# Flavin carrier protein 1 (FLC1), Saccharomyces cerevisiae

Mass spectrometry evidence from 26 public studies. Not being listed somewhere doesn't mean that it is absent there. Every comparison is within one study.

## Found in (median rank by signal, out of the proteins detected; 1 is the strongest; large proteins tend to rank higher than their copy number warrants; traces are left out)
  cultured cells | rank 2400 of 3900 (15 studies, middle half 2000 to 2500)

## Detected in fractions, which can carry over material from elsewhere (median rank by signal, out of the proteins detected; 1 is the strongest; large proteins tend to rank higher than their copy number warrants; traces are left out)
  cultured cells, ER membranes, Rtn1 immunoisolation | rank 350 of 2300 (1 study)
  cultured cells, ER membranes, Elo3 immunoisolation | rank 340 of 2100 (1 study)

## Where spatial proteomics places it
  endoplasmic reticulum | yeast cells

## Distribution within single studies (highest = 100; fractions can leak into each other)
  fractions of cultured cells: ER membranes, Rtn1 immunoisolation 100, carbonate-washed membranes 43, crude membranes 20, whole 11
  fractions of cultured cells: 30 kDa filter retentate 100, 50 kDa filter retentate 35, 100 kDa filter retentate 33
  fractions of cultured cells: 12,000 g pellet 100, 6,000 g pellet 96, 1,000 g pellet 78, 3,000 g pellet 67, down to 24,000 g pellet 48

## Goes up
  tunicamycin (4 h) vs untreated [wild-type Saccharomyces cerevisiae cells grown in SCD medium]: 5.8x (n=4)
  tunicamycin (2 h) vs untreated [wild-type Saccharomyces cerevisiae cells grown in SCD medium]: 2.9x (n=4)
  rpn4 deletion vs wild type, both untreated [wild-type Saccharomyces cerevisiae cells grown in SCD medium]: 3.1x (n=4)
  tunicamycin (4 h) vs untreated, in rpn4 deletion cells [wild-type Saccharomyces cerevisiae cells grown in SCD medium]: 1.8x (n=4)
  30 min recovery vs YPE growth, wild type [Saccharomyces cerevisiae cells]: 1.7x (n=3)
  2 h recovery vs YPE growth, wild type [Saccharomyces cerevisiae cells]: 1.7x (n=3)
  8 mM DTT (2 h) vs untreated [whole-cell homogenate of Saccharomyces cerevisiae (strain SSY122) cells grown in SCD medium]: 5.3x (n=3)
  2 ug/ml tunicamycin (3 h) vs untreated [whole-cell homogenate of Saccharomyces cerevisiae (strain SSY122) cells grown in SCD medium]: 9x (n=3)
  antimycin A vs no antimycin A, 20 h glucose starvation [haploid Saccharomyces cerevisiae cells grown in SCD medium]: 2.2x (n=4)

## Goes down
  nitrogen limitation (C/N 50) vs carbon limitation [Saccharomyces cerevisiae chemostat cultures at dilution rate 0.2 per hour]: 1.9x (n=2)
  nitrogen limitation (C/N 115) vs carbon limitation [Saccharomyces cerevisiae chemostat cultures at dilution rate 0.2 per hour]: 1.9x (n=2)
  Zeocin vs untreated, in wild-type cells [chromatin fraction of alpha-factor G1-arrested Saccharomyces cerevisiae cells]: 1.4x (n=3)
  Zeocin vs untreated, in wild-type cells [whole-cell extract of alpha-factor G1-arrested Saccharomyces cerevisiae cells]: 1.7x (n=3)
  Zeocin vs untreated, in arp8 deletion cells [whole-cell extract of alpha-factor G1-arrested Saccharomyces cerevisiae cells]: 1.4x (n=3)
  Hsf1 depletion with Msn2/Msn4 deletion vs wild type, at 37 °C for 60 min [Saccharomyces cerevisiae cells]: 1.8x (n=3)
  2 h glycerol at 37°C vs glucose, wild type [Saccharomyces cerevisiae BY4741 cells]: 3x (n=4)
  glucose starvation in SC medium for 20 h vs exponential growth in glucose medium [haploid Saccharomyces cerevisiae cells grown in SCD medium]: 2.1x (n=4)

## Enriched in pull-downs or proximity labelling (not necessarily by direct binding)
  eGFP-Atg8 pull-down (wild-type Ede1) vs untagged control [anti-GFP pull-downs from rapamycin-treated Saccharomyces cerevisiae cells]: quantified only in Atg8 with Ede1 (n=4)

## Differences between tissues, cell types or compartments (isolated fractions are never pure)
  Elo3-isolated ER membranes vs whole cell lysate [Saccharomyces cerevisiae cells expressing Elo3 bait grown in SCD complete medium]: 18x higher (n=3)
  Rtn1-isolated ER membranes vs whole cell lysate [Saccharomyces cerevisiae cells expressing Rtn1 bait grown in SCD complete medium]: 17x higher (n=3)

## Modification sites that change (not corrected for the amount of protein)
  S610 phosphorylation (Q08967): starvation vs exponential growth [Saccharomyces cerevisiae BY4741 cells]: 2.4x lower (n=2)
  S635 phosphorylation (Q08967): nitrogen starvation vs exponential growth, wild type [Saccharomyces cerevisiae wild-type cells grown in synthetic dextrose complete medium]: 2.1x higher (n=6)
  S640 phosphorylation (Q08967): nitrogen starvation vs exponential growth, wild type [Saccharomyces cerevisiae wild-type cells grown in synthetic dextrose complete medium]: 4.9x lower (n=6)
  S674 phosphorylation (Q08967): nitrogen starvation vs exponential growth, wild type [Saccharomyces cerevisiae wild-type cells grown in synthetic dextrose complete medium]: 2.1x lower (n=6)
  S707 phosphorylation (Q08967): PKA inhibitor vs untreated, in exponential growth [Saccharomyces cerevisiae cells grown in SD medium]: 5.3x lower (n=3)
  S707 phosphorylation (Q08967): 8 days of starvation vs exponential growth, both untreated [Saccharomyces cerevisiae cells grown in SD medium]: quantified only in exponential untreated (n=3)
  S707 phosphorylation (Q08967): heat shock vs exponential growth, both untreated [Saccharomyces cerevisiae cells grown in SD medium]: 3.1x lower (n=3)
  S707 phosphorylation (Q08967): starvation vs exponential growth [Saccharomyces cerevisiae BY4741 cells]: 2x lower (n=2)
  S771 phosphorylation (Q08967): 8 days of starvation vs exponential growth, both untreated [Saccharomyces cerevisiae cells grown in SD medium]: 39x lower (n=3)
  S771 phosphorylation (Q08967): starvation vs exponential growth [Saccharomyces cerevisiae BY4741 cells]: 3.3x lower (n=2)
  S774 phosphorylation (Q08967): 8 days of starvation vs exponential growth, both untreated [Saccharomyces cerevisiae cells grown in SD medium]: 39x lower (n=3)
  S774 phosphorylation (Q08967): starvation vs exponential growth [Saccharomyces cerevisiae BY4741 cells]: 6.7x lower (n=2)